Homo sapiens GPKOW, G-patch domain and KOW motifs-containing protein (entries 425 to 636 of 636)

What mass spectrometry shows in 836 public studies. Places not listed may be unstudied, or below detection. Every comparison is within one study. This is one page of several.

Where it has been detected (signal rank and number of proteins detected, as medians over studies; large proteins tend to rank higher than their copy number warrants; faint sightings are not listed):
transplanted colon organoids | no. 3500 of 6700 (1 study)
colorectal tumor | no. 3800 of 8000 (2 studies, 3500 to 4200)
dermal lymphatic endothelial cells | no. 2900 of 4600 (1 study)
liver sinusoidal endothelial cells | no. 3600 of 6800 (1 study)
monocyte-derived macrophages | no. 3400 of 6300 (2 studies, 2900 to 3900)
exocrine pancreas | no. 3500 of 6700 (1 study)
brain organoids (Homo sapiens with Oropouche virus) | no. 3100 of 5200 (1 study)
jejunal mucosa | no. 3500 of 6400 (1 study)
esophagus | no. 3300 of 5900 (2 studies, 2900 to 3700)
colon cancer cells | no. 3400 of 6100 (1 study)
RPE1 cells | no. 3100 of 5100 (2 studies, 2400 to 3800)
kidney endothelial cells | no. 4000 of 8500 (1 study)
pluripotent stem cell-derived neurons | no. 2800 of 4100 (1 study)
LGG275 astrocytoma cells | no. 3200 of 5300 (1 study)
endothelial colony forming cells | no. 4000 of 8300 (1 study)
RPTEC/TERT1 cells | no. 2800 of 4000 (1 study)
HFFF2 cells | no. 3600 of 6700 (1 study)
adrenal gland | no. 3700 of 6900 (2 studies, 3000 to 4400)
colon | no. 3400 of 5800 (2 studies, 2400 to 4300)
WaGa cells (Homo sapiens with Merkel cell polyomavirus) | no. 2900 of 4200 (1 study)
lung endothelial cells | no. 4200 of 8500 (1 study)
Capan-2 cells | no. 3200 of 4900 (1 study)
HPNE cells | no. 3200 of 4900 (1 study)
blood outgrowth endothelial cells | no. 4100 of 8300 (1 study)
OV81.2 cells | no. 3800 of 7200 (1 study)
LNCaP cells | no. 3600 of 6400 (4 studies, 3100 to 3900)
HBEC3-KT cells | no. 3100 of 4600 (1 study)
skin | no. 3300 of 5400 (1 study)
liver metastasis | no. 3800 of 7000 (1 study)
pancreatic neuroendocrine neoplasm | no. 3800 of 7000 (1 study)
head and neck squamous cell carcinoma tumor | no. 4400 of 9200 (1 study)
pelvis bone marrow | no. 3400 of 5500 (1 study)
cerebral organoids | no. 3800 of 6800 (5 studies, 3300 to 4600)
ovarian tumor | no. 3900 of 7300 (3 studies, 3200 to 4700)
hESC-derived organoids | no. 3900 of 7200 (1 study)
iPSC-derived retinal pigment epithelium | no. 4000 of 7600 (1 study)
retinal pigment epithelium | no. 3900 of 7100 (1 study)
MAST109 cells | no. 4400 of 8700 (1 study)
liver endothelial cells | no. 4300 of 8400 (1 study)
SCaBER cells | no. 3400 of 5400 (1 study)
LS1034 cells | no. 4200 of 7900 (1 study)
jejunal enterocytes | no. 3700 of 6200 (1 study)
cardiac endothelial cells | no. 4300 of 8400 (1 study)
Burkitt lymphoma tumor | no. 3300 of 4900 (1 study)
bronchial epithelial cells | no. 3500 of 5500 (1 study)
THP-1 cells (Homo sapiens with Semliki Forest virus) | no. 3300 of 4900 (1 study)
bronchial epithelial cells (Homo sapiens with Severe acute respiratory syndrome coronavirus 2) | no. 3500 of 5400 (1 study)
skin organoid epidermis | no. 4000 of 7100 (1 study)
bronchial epithelial cells (Homo sapiens with Severe acute respiratory syndrome-related coronavirus) | no. 3500 of 5400 (1 study)
Mast97 cells | no. 4500 of 8700 (1 study)
VCaP cells | no. 3800 of 6300 (2 studies, 3700 to 3900)
valve interstitial cells | no. 4200 of 7600 (1 study)
cholangiocytes | no. 4200 of 7500 (1 study)
metastatic pancreatic ductal adenocarcinoma tumor | no. 4000 of 7000 (1 study)
induced hepatocytes | no. 3700 of 5900 (1 study)
breast tumor | no. 3700 of 5700 (2 studies, 3000 to 4300)
colon goblet cells | no. 4000 of 6800 (1 study)
tonsil | no. 3500 of 5000 (1 study)
KCNR cells | no. 4600 of 8700 (1 study)
iPSC-derived astrocytes (Homo sapiens with JC polyomavirus) | no. 4300 of 7600 (1 study)
iPSC-derived cardiac cells | no. 4100 of 6800 (1 study)
iPSC-derived microglia | no. 4200 of 6700 (2 studies, 3800 to 4700)
enteroids | no. 4300 of 6300 (1 study)
choroid plexus organoids | no. 4300 of 6300 (1 study)
hepatic stellate cells | no. 4400 of 6400 (1 study)
organotypic epidermis | no. 4500 of 6700 (1 study)
iPSC-derived midbrain progenitor cells | no. 4500 of 6700 (1 study)
prostate cancer organoids | no. 4700 of 7100 (1 study)
OV231 cells | no. 4800 of 7200 (1 study)
microglia | no. 4900 of 7200 (1 study)
iPSC-derived dopaminergic neurons | no. 5800 of 8800 (1 study)

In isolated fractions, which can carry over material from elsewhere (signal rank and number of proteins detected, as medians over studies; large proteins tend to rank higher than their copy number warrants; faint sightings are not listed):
HEK293F cells, nucleus | no. 770 of 5100 (1 study)
fibroblasts, nucleus (Homo sapiens with Murine respirovirus) | no. 960 of 6600 (1 study)
Huh7 cells, cytoplasm | no. 900 of 5700 (1 study)
K562 cells, NP-40-soluble fraction | no. 890 of 5400 (1 study)
HCT116 cells, nucleus | no. 610 of 2300 (1 study)
fibroblasts, nucleus | no. 1100 of 6600 (1 study)
SU-DHL-5 cells, chromatin | no. 800 of 3400 (1 study)
pancreatic cancer cell lines, cell surface | no. 910 of 3600 (1 study)
HEK293F cells, cytoplasm | no. 1200 of 5700 (1 study)
U2OS cells, nucleus | no. 880 of 3100 (1 study)
Huh7 cells, nucleus | no. 1100 of 4200 (1 study)
HEK293 cells, chromatin | no. 1200 of 4500 (1 study)
HEK293 cells, nucleoplasm | no. 1200 of 4000 (1 study)
RPE1 cells, chromatin | no. 1300 of 4600 (1 study)

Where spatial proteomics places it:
nucleus | U2OS cells, NCI-H1568 cells, NCI-H1975 cells, NCI-H2009 cells, NCI-H727 cells, Flp-In 293 cells, SGBS preadipocytes, CFBE41o- cells

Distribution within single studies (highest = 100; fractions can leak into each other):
MDA-MB-157 cells 100, T47D cells 79, SUM149PT cells 75, BT-20 cells 66, down to HCC1419 cells 50
MDA-MB-468 cells 100, HCC1937 cells 71, MDA-MB-231 cells 69, BT-549 cells 69, down to SUM185PE cells 51
SET-2 cells 100, U-937 cells 100, PL-21 cells 97, OCI-AML2 cells 91, down to HL-60 cells 28
RPMI-7951 cells 100, A375 cells 62, SH-4 cells 61, G-361 cells 55, down to SK-MEL-3 cells 40
U2OS cells 100, HEK293T cells 88, HCT116 cells 84, RPE1 cells 58
Huh7 cells 100, HLF cells 87, HLE cells 82, PH5CH hepatocytes 80, down to SNU-182 cells 35
A431 cells 100, K562 cells 98, Jurkat cells 98, NCI-H1975 cells 87, down to NCI-H2030 cells 49
MIA PaCa-2 cells 100, PANC-1 cells 100, AsPC-1 cells 64, SW1990 cells 57, down to HPAC cells 29
Huh7 cells 100, HLF cells 87, HLE cells 83, PH5CH cells 80, down to SNU-182 cells 35
JHOC-5 cells 100, CaOV3 cells 64, A2780 cells 64, IGROV1 cells 59, down to NIH:OVCAR-3 cells 29
NOMO-1 cells 100, K562 cells 98, MOLM-16 cells 7

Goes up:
EBV infection (2 days) vs uninfected, in primary B cells isolated from human peripheral blood and cultured: 1.5x (n=3)
EBV infection (4 days) vs uninfected, in primary B cells isolated from human peripheral blood and cultured: 1.4x (n=3)
BT-549 triple-negative breast cancer cells vs non-tumorigenic MCF-10A cells, in human BT-549 breast cancer cells vs human MCF-10A breast epithelial cells: 1.8x (n=9)
heat shock vs control, in crude chromatin fraction of human HEK293 cells: 1.8x (n=3)
heat shock followed by recovery vs control, in crude chromatin fraction of human HEK293 cells: 1.6x (n=3)
iPSC 201B7 vs parental dermal fibroblasts, in human induced pluripotent stem cells 201B7 vs human dermal fibroblasts HDF1388 in culture: 1.9x (n=3)
hepatocellular carcinoma tumor vs adjacent non-tumor tissue, in liver tissue from patients with hepatocellular carcinoma: 4x (n=124)
hepatocellular carcinoma tumor vs matched adjacent non-tumor tissue, in liver tissue of hepatocellular carcinoma patients: 2.4x (n=8)
large cell neuroendocrine carcinoma vs adenocarcinoma, in early-stage non-small cell lung cancer tumours: 1.3x (n=10)
MDA-MB-231 triple-negative breast cancer cells vs non-tumorigenic MCF-10A cells, in human MDA-MB-231 breast cancer cells vs human MCF-10A breast epithelial cells: 2.2x (n=9)
48 h after enzymatic dissociation vs undissociated monolayer, in human induced pluripotent stem cell-derived retinal pigment epithelium monolayers: 1.3x (n=3)

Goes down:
6 Gy irradiation (48 h) vs untreated, in PBRM1 knockout cells, in human 1BR3-hTERT immortalized fibroblasts: 1.6x (n=2)
bleomycin (60 ug/mL, 72 h) vs DMSO control, in human A549 lung adenocarcinoma cells: 1.5x (n=5)
STBD1 siRNA knockdown vs control siRNA, in human clear cell renal cell carcinoma (ccRCC) cell line cells: 1.7x (n=3)
cortical organoids (IDMA medium) vs undifferentiated iPSCs, in 10-week cortical organoids differentiated from human induced pluripotent stem cells vs human induced pluripotent stem cells (UCLiOO017-A-1 line): 12x (n=3)
STM METTL3 inhibitor vs DMSO, in cultured human cells: 1.3x (n=4)
rosiglitazone vs solvent control, in adipocytes differentiated in culture from stromal vascular fraction cells of human subcutaneous adipose tissue: 1.7x (n=7)
gefitinib-resistant HCC827/GR vs parental HCC827, in human HCC827 lung adenocarcinoma cells: 1.8x (n=3)
narciclasine (24 h) vs DMSO, in human HMC3 microglial cells: 1.8x (n=3)
Torin2 (24 h) vs DMSO, in human HMC3 microglial cells: 1.9x (n=3)
PSTK knockout vs wild type, both treated with BSO, in human HT-1080 cells: 2x (n=5)
25 µM mitragynine (24 h) vs DMSO vehicle, in human HT-29 colorectal adenocarcinoma cells: quantified only in vehicle control (n=5)
replicative senescent vs proliferative, in NP-40-insoluble fraction of human IMR90 lung fibroblasts: 1.6x (n=4)
replicative senescent vs proliferative, both ATP-supplemented, in NP-40-insoluble fraction of human IMR90 lung fibroblasts: 1.6x (n=4)
Inflachromene (5 days) vs untreated, in proliferative early-passage human IMR90 lung fibroblasts: 1.5x (n=3)
serum starvation (0.01% FBS, 1 day) vs complete medium, in proliferative early-passage human IMR90 lung fibroblasts: 1.6x (n=3)
Ngn2-induced neurons (18 days) vs hiPSCs, in human hiPSC-derived Ngn2-induced neurons vs human hiPSCs: 3.1x (n=2)
ATG12 knockout vs wild type, in day-12 induced neurons derived from human H9 embryonic stem cells: 1.4x (n=3)
Torin vs untreated, in quintuple ER-phagy receptor knockout, in day-12 induced neurons derived from human H9 embryonic stem cells: 1.4x (n=3)
ATG12 knockout vs wild type, in human H9 embryonic stem cell-derived induced neurons at day 20 of differentiation: 1.3x (n=4)
day 7 of neuronal induction vs undifferentiated iPSCs, in human iPSC-derived cells carrying doxycycline-inducible NGN2, cultured feeder-free: 2x (n=3)
day 14 of neuronal induction vs undifferentiated iPSCs, in human iPSC-derived cells carrying doxycycline-inducible NGN2, cultured feeder-free: 2.3x (n=3)
day 60 vs day 5 of maturation, cTnC D65A mutant, in human iPSC-derived cardiomyocytes: 5.4x (n=3)
day 7 of neuronal differentiation vs undifferentiated iPSCs, in human KOLF2.1J iPSCs differentiated into neurons in culture: 3.6x (n=5)
day 10 of neuronal differentiation vs undifferentiated iPSCs, in human KOLF2.1J iPSCs differentiated into neurons in culture: 4.2x (n=5)
day 14 of neuronal differentiation vs undifferentiated iPSCs, in human KOLF2.1J iPSCs differentiated into neurons in culture: 5.4x (n=5)
day 21 of neuronal differentiation vs undifferentiated iPSCs, in human KOLF2.1J iPSCs differentiated into neurons in culture: 7x (n=5)
day 28 of neuronal differentiation vs undifferentiated iPSCs, in human KOLF2.1J iPSCs differentiated into neurons in culture: 4.9x (n=5)
day 5 vs day 3 of doxycycline-induced NGN3 differentiation, in human NGN3-inducible iPSC-derived neurons (NGN3m line) differentiated in culture: 1.6x (n=3)
day 11 of differentiation vs day 0 iPSCs, in human Ff-I01 iPSCs differentiated into hepatocyte-like cells in 2D culture: 1.6x (n=3)
day 13 of differentiation vs day 0 iPSCs, in human Ff-I01 iPSCs differentiated into hepatocyte-like cells in 2D culture: 1.9x (n=3)
day 17 of differentiation vs day 0 iPSCs, in human Ff-I01 iPSCs differentiated into hepatocyte-like cells in 2D culture: 2.9x (n=2)
day 21 of differentiation vs day 0 iPSCs, in human Ff-I01 iPSCs differentiated into hepatocyte-like cells in 2D culture: 2x (n=3)
differentiation day 4 (96 h) vs proliferating myoblasts (day -1), in immortalized human KM155C25 skeletal muscle satellite cells: 1.4x (n=3)
FGF4 (24 h) vs control, in human MCF-7 breast cancer cells: 1.5x (n=3)
palbociclib (7 days) vs DMSO, in serum-containing medium, in human MDA-MB-231 breast cancer cells: 2.3x (n=2)
palbociclib (7 days) vs DMSO, serum-free medium for the last 24 h, in human MDA-MB-231 breast cancer cells: 2.1x (n=3)
CPYPP (10 µM, 24 h) vs untreated, in human MDA-MB-435 cells: 1.7x (n=2)
long-term zinc treatment vs untreated, in human PC-3 prostate cancer cells: 1.5x (n=3)
day 3 vs day 0 of neuronal induction, 2D culture, in human ReNcell neural stem cells differentiated into neurons: 1.5x (n=2)
day 8 vs day 0 of neuronal induction, 2D culture, in human ReNcell neural stem cells differentiated into neurons: 1.8x (n=2)
day 18 vs day 0 of neuronal induction, 2D culture, in human ReNcell neural stem cells differentiated into neurons: 2.2x (n=2)
day 8 vs day 0 of neuronal induction, 3D culture, in human ReNcell neural stem cells differentiated into neurons: 1.8x (n=2)
day 18 vs day 0 of neuronal induction, 3D culture, in human ReNcell neural stem cells differentiated into neurons: 2.5x (n=2)
palbociclib 6 days vs 2 days, in human RPE1 cells arrested in G1 with palbociclib: 1.3x (n=3)
heterozygous USP7 knockout vs wild type, undifferentiated, in human SH-SY5Y neuroblastoma cells: 1.6x (n=3)
differentiated vs undifferentiated, wild type, in human SH-SY5Y neuroblastoma cells: 1.6x (n=3)
retinoic acid in 10% FBS for 6 days vs undifferentiated, in human SH-SY5Y neuroblastoma cells: 1.6x (n=3)
differentiation for 10 days vs undifferentiated, wild type, in human SH-SY5Y neuroblastoma cells: 1.8x (n=3)
FB23-2 (8 µM, 24 h) vs DMSO, in patient-derived SU-DIPGXIII diffuse midline glioma cells: quantified only in DMSO control (n=3)
20 nm ammonium gold nanoparticles (15 µg/mL, 24 h) vs untreated, in undifferentiated human THP-1 monocytic cells: 1.5x (n=3)
Semliki Forest virus infection vs mock, in human THP-1 cells: 3.7x (n=4)
aging vs control, in human WI-38 fibroblast cells: 2x

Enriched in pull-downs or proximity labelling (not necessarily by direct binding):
Sid bait pull-down vs resin without bait, monensin-treated cells, in Sid-bait resin pull-downs from human cultured cells: 4.1x (n=3)
METTL3-BirA* (C-terminal) pull-down vs BirA* alone, in streptavidin BioID pull-downs from human HEK293 T-REx Flp-In cells: 3.1x (n=4)
METTL3-BirA* (C-terminal) pull-down vs NLS-BirA*, in streptavidin BioID pull-downs from human HEK293 T-REx Flp-In cells: 2.7x (n=4)
BirA-ADAR1 p110 vs BirA-GFP, both poly(I:C) treated, in BioID proximity-labeling pull-downs from human Flp-In T-REx 293 cells: quantified only in p110 poly(I:C) (n=3)
BirA-ADAR1 p110 EAA mutant vs BirA-GFP, both poly(I:C) treated, in BioID proximity-labeling pull-downs from human Flp-In T-REx 293 cells: quantified only in p110 EAA poly(I:C) (n=3)
TurboID-PARP7 pull-down vs parental cells without TurboID, in streptavidin pull-downs of biotinylated proteins from human HAP1 cells: quantified only in TurboID-PARP7 (n=3)
SRBD1-HA pull-down vs parental cells without HA tag, in anti-HA pull-downs from formaldehyde-crosslinked human HAP1 cells: 2.4x (n=4)
full-length RNPS1-TurboID vs NLS-TurboID control, in streptavidin pull-downs of biotinylated proteins from human HEK293 Flp-In T-REx cells expressing FLAG-TurboID constructs: quantified only in RNPS1 full-length (n=4)
RNPS1 C-terminal deletion-TurboID vs NLS-TurboID control, in streptavidin pull-downs of biotinylated proteins from human HEK293 Flp-In T-REx cells expressing FLAG-TurboID constructs: quantified only in RNPS1 DelC (n=4)
BioID2-RPA3 pull-down vs parental cells without bait, untreated, in streptavidin pull-downs of biotinylated proteins from human HEK293 Flp-In T-REx cells: quantified only in RPA3 untreated (n=3)
BirA*Flag-tLT330 pull-down vs BirA*Flag alone, in streptavidin pull-downs from human HEK293 cells: 2.5x (n=3)
tLT330-BirA*Flag pull-down vs BirA*Flag alone, in streptavidin pull-downs from human HEK293 cells: 4.4x (n=3)
anti-CCT3 IP vs mock IgG IP, nuclear fraction, in pull-downs from the nuclear fraction of DSP-crosslinked human HEK293-F cells: quantified only in nucleus CCT3 (n=4)
BmTyr with Cu labeling vs untransfected, in human HEK293T cells, nucleus proximity-labeling samples: quantified only in BmTyr Cu (n=3)
PSMA4-BirA* pull-down vs BirA* alone, in streptavidin pull-downs from human HEK293T (Flp-In T-REx 293) cells with tetracycline-induced expression of the biotin ligase BirA*, grown with biotin: 2.5x (n=4)
APEX2-lamin A fusion vs free APEX2, in streptavidin pull-downs of biotinylated proteins from live human HEK293T cells expressing APEX2 constructs: quantified only in APEX2-lamin (n=4)
RPS18-9xFLAG pull-down vs parental HEK293T pull-down, in anti-FLAG pull-downs from human HEK293T cells: 15x (n=4)
VPS72 antibody IP vs GFP antibody IP, in native mononucleosome chromatin immunoprecipitates from human HEK293T cells: quantified only in VPS72 IP (n=2)
EV RNA-tagged pull-down vs control, 5 h co-incubation, in RNA-binding protein pull-downs from human Jurkat T cells co-incubated with EVs from RBE cells: 5.2x (n=3)
MYB ChIP vs IgG ChIP, both dTAG-treated, in ChIP pull-downs of crosslinked chromatin from human Jurkat cells: 2.4x (n=4)
TRIM24 pull-down vs IgG, in RIME pull-downs from human MCF-7 cells: quantified only in MCF-7 TRIM24 (n=4)
TurboID-PML wild type vs TurboID alone, in streptavidin pull-downs from human U2OS cell lines stably expressing TurboID constructs: 30x (n=3)
TurboID-PML 3MAS mutant vs TurboID alone, in streptavidin pull-downs from human U2OS cell lines stably expressing TurboID constructs: 23x (n=3)
TurboID-PML wild type vs TurboID alone, both with arsenic trioxide, in streptavidin pull-downs from human U2OS cell lines stably expressing TurboID constructs: 5.9x (n=3)
myc-BirA*-TLE1 proximity labelling vs myc-BirA* alone, in streptavidin pull-downs from human U2OS cells expressing myc-BirA* constructs: 2x (n=2)
TurboID-TAp53β pull-down vs TurboID alone, in streptavidin pull-downs from human U2OS Flp-In T-REx cells expressing TurboID fusions, induced with tetracycline for 24 h: 5.3x (n=3)
TurboID-TAp53γ pull-down vs TurboID alone, in streptavidin pull-downs from human U2OS Flp-In T-REx cells expressing TurboID fusions, induced with tetracycline for 24 h: 2.2x (n=3)
TurboID-Δ133p53α pull-down vs TurboID alone, in streptavidin pull-downs from human U2OS Flp-In T-REx cells expressing TurboID fusions, induced with tetracycline for 24 h: 4.7x (n=3)
TurboID-Δ133p53β pull-down vs TurboID alone, in streptavidin pull-downs from human U2OS Flp-In T-REx cells expressing TurboID fusions, induced with tetracycline for 24 h: 3.5x (n=3)
TurboID-Δ40p53α pull-down vs TurboID alone, in streptavidin pull-downs from human U2OS Flp-In T-REx cells expressing TurboID fusions, induced with tetracycline for 24 h: 7.6x (n=3)

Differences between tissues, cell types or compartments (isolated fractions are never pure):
nucleus vs cytosol, resting cells, in Homo sapiens CD4+ T cells: 1.6x higher (n=3)
nucleus vs cytoplasm in mock-infected cells, in Homo sapiens cultured cells: 3.8x higher (n=4)
nuclear fraction vs cytoplasmic fraction, in Homo sapiens HEK293F cells: 2x higher (n=4)
HepG2 cells vs PH5CH hepatocytes, in Homo sapiens: 1.7x lower (n=3)
HT-29 cells vs iPSCs, in Homo sapiens: 1.4x higher (n=3)
KURAMOCHI vs OVSAHO cells, in Homo sapiens: 1.8x lower (n=6)
KURAMOCHI vs CAOV3 cells, in Homo sapiens: 2.1x lower (n=6)
CD44-negative GLAST-negative oligodendrocyte-like cells vs CD44-positive GLAST-positive astrocyte-like cells, in sorted cells of the IDH1-mutant astrocytoma-derived line LGG275 after growth factor withdrawal: 1.5x higher (n=3)
liver sinusoidal endothelial cells vs hepatocytes, in Homo sapiens: 3.2x higher (n=3)
PC3 vs 22RV1 cells, both vehicle controls in full medium, in Homo sapiens: 1.9x lower (n=2)

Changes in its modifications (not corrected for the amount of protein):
K349 acetylation (Q92917): MS-275 (3 µM, 24 h) vs untreated, in human HAP1 cells: 1.5x lower (n=3)
S35 phosphorylation (Q92917): 10% serum (10 min) vs untreated, in human HaCaT cells: 5.1x higher (n=4)
S35 phosphorylation (Q92917): vvDD-IL2 vaccinia virus infection vs mock, in human PANC-1 pancreatic carcinoma cells: 1.8x higher (n=4)
S42 phosphorylation (Q92917): SARS-CoV-2 infection (24 h) vs mock, in human A549-ACE2 cells: 2.3x higher (n=3)
S42 phosphorylation (Q92917): 30 min anti-IgM stimulation vs unstimulated, both with DMSO solvent, in human BL-2 Burkitt lymphoma cells: 1.3x higher (n=2)
S42 phosphorylation (Q92917): USP7 inhibitor (2 h) vs untreated, in human retinal pigment epithelial cells: 1.4x higher (n=3)
S42 phosphorylation (Q92917): USP7 inhibitor (4 h) vs untreated, in human retinal pigment epithelial cells: 1.6x higher (n=2)
S42 phosphorylation (Q92917): lipid-tethered Siglec-9 glycopolypeptide vs vehicle, both with LPS for 5 min, in CMAS knockout THP-1 macrophages stimulated with LPS: 1.6x higher (n=3)
T216 phosphorylation (Q92917): 10% serum (10 min) vs untreated, in human BT-474 cells: 1.8x higher (n=4)
T216 phosphorylation (Q92917): 10% serum (10 min) vs untreated, in human cardiac myocytes (HCM) in culture: 3.8x higher (n=4)
T216 phosphorylation (Q92917): DYRK1A(WT)-SFB overexpression vs parental, in human RPE-1 retinal pigment epithelial cells: 1.6x lower (n=4)
T216 phosphorylation (Q92917): kinase-dead DYRK1A(K188R)-SFB vs wild-type DYRK1A-SFB overexpression, in human RPE-1 retinal pigment epithelial cells: 1.7x higher (n=4)